Galnt6 Polypeptide N-acetylgalactosaminyltransferase 6, Mus musculus [Q8C7U7]

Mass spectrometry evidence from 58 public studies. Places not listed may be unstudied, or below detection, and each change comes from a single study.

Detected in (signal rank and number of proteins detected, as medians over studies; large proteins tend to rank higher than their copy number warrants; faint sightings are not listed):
- colon epithelial cells — no. 1300 of 5800 (4 studies, 620 to 2200)
- proximal colon — no. 1700 of 5900 (1 study)
- colon epithelium (Mus musculus with Citrobacter rodentium) — no. 1900 of 6300 (1 study)
- large intestine — no. 2000 of 7300 (1 study)
- gastric epithelial cells — no. 1700 of 4400 (1 study)
- intestinal epithelial cells — no. 2400 of 7300 (1 study)
- Paneth cells (Mus musculus with Salmonella enterica) — no. 2000 of 4600 (1 study)
- Paneth cells — no. 2100 of 4600 (1 study)
- distal colon — no. 2700 of 6000 (1 study)
- activated CD4+ T cells — no. 2400 of 4800 (1 study)
- small intestine epithelium — no. 2600 of 4900 (1 study)
- small intestine — no. 2900 of 6000 (2 studies, 2500 to 3300)
- ileum — no. 3000 of 6100 (1 study)
- colon — no. 3400 of 7500 (5 studies, 1800 to 4400)
- BV-2 cells — no. 3600 of 8100 (1 study)
- liver-recruited macrophages — no. 2700 of 4600 (1 study)
- lymph node T cells — no. 3400 of 7000 (1 study)
- cytotoxic T cells — no. 3400 of 6800 (3 studies, 2800 to 3900)
- cecum — no. 2700 of 4200 (1 study)
- jejunum — no. 3700 of 7600 (2 studies, 3000 to 4300)
- Th2 cells — no. 3800 of 7200 (2 studies, 3500 to 4100)
- stomach — no. 4000 of 7400 (2 studies, 3600 to 4400)
- bone marrow-derived macrophages — no. 3600 of 5700 (2 studies, 2200 to 4900)
- IMG microglial cells — no. 4500 of 7700 (2 studies, 4400 to 4500)
- intestine — no. 4400 of 7600 (3 studies, 1700 to 5200)
- Th17 cells — no. 4000 of 6000 (1 study)
- CD8+ T cells — no. 4300 of 6800 (7 studies, 1800 to 5200)
- CD4+ T cells — no. 4600 of 7400 (2 studies, 4300 to 5000)

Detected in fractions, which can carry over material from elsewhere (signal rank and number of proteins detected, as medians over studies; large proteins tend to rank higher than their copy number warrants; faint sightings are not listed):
- prostate organoids, culture medium — no. 61 of 310 (1 study)
- intestine, integral membranes — no. 360 of 1900 (1 study)
- bone marrow, cytoplasm — no. 2100 of 8000 (1 study)

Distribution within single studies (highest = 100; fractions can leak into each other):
- BV-2 cells 100, microglia 4
- large intestine 100, small intestine 63, stomach 44

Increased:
- membrane fraction of bone marrow cells from INR leukemic mice cultured ex vivo; methyl beta-cyclodextrin (24 h) vs vehicle: 2.3-fold (n=3)
- CD8+ T cells from wild-type mice; CD3/CD28 stimulation for 48 h vs not stimulated, Foxk1 knockout: 1.7-fold (n=4)
- cerebrospinal fluid of 3-month-old C57BL/6J mice; pexidartinib (PLX3397) microglia depletion vs untreated control: 1.7-fold (n=9)
- EpCAM+ colonic epithelial cells sorted from distal colon of C57BL/6 mice; wild-type C. rodentium-attached cells (6 dpi) vs uninfected: 1.3-fold (n=3)
- EpCAM+ colonic epithelial cells sorted from distal colon of C57BL/6 mice; CRM12 C. rodentium-attached cells (6 dpi) vs uninfected: 1.3-fold (n=3)
- immortalized mouse macrophages with CRISPR MARCKS knockout; LPS (24 h) vs untreated, in MARCKS knockout cells: 1.8-fold (n=3)
- mini-gut organoids grown from mouse Lgr5+ intestinal stem cells in Matrigel; differentiated enterocyte-like state (Wnt inhibition with IWP-2) vs crypt-like state (Wnt stimulation with CHIR99021): 3.3-fold (n=3)
- mini-gut organoids grown in Matrigel from mouse Lgr5+ intestinal stem cells; differentiated (Wnt inhibition, IWP-2) vs crypt-like (Wnt stimulation, CHIR99021): 3.1-fold (n=3)
- murine T cells; hypoxia vs normoxia, wild type: 2.6-fold (n=4)

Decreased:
- primary B cells from mouse lymph nodes; activated vs naive: quantified only in Naive (n=3)
- isolated colonic epithelial cells of mice; Citrobacter rodentium infection (14 days) vs uninfected, in epithelial Dhps-deleted mice: 2.1-fold (n=3)
- isolated colonic epithelial cells of mice; epithelial Dhps deletion vs floxed control, both infected with Citrobacter rodentium: 2.3-fold (n=3)
- sorted male germ cells from mouse testis; zygotene vs leptotene spermatocytes: quantified only in Leptotene (n=3)

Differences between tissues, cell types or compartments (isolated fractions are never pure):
- Mus musculus; distal vs proximal colon epithelium: quantified only in proximal colon (n=4)